**Plasmodium falciparum START domain-containing protein (PF3D7_0911100)**

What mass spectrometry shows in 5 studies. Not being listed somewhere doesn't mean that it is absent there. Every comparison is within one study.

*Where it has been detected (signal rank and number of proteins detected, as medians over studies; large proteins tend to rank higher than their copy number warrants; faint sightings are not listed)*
stage V gametocytes	#1300 of 2300 (1 study)
gametocytes	#1900 of 4300 (1 study)
cultured cells (Plasmodium falciparum with Homo sapiens)	#1700 of 2500 (1 study)
cultured cells	#2700 of 4100 (1 study)

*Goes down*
asexual blood-stage Plasmodium falciparum 3D7 RBX1-HA DiCre parasites; rapamycin-induced RBX1 knockout vs DMSO, harvested at 44 h: 1.6× (n=5)
Plasmodium falciparum gametocytes in cultured human red blood cells; GD1 knockout vs wild type, day 3: 1.7× (n=5)
Plasmodium falciparum gametocytes in cultured human red blood cells; GD1 knockout vs wild type, day 5: 1.7× (n=5)

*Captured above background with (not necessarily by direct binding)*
streptavidin pull-downs from Plasmodium falciparum PfPhIL1-BirA-GFP blood-stage parasites vs streptavidin pull-downs from Plasmodium falciparum 3D7 blood-stage parasites; PhIL1-BirA-GFP with biotin vs wild-type 3D7 with biotin: 4.4× (n=2)